# IRC7 – Putative cystathionine beta-lyase, Saccharomyces cerevisiae

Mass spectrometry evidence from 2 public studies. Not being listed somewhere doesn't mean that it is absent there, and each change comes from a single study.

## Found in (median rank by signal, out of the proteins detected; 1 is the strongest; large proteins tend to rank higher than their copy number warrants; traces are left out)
  meiotic cells — rank 700 of 2600 (1 study)

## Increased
  wild-type Saccharomyces cerevisiae cells grown in SCD medium; rpn4 deletion vs wild type, both untreated: quantified only in rpn4 untreated (n=4)

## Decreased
  wild-type Saccharomyces cerevisiae cells grown in SCD medium; tunicamycin (4 h) vs untreated, in rpn4 deletion cells: quantified only in rpn4 untreated (n=4)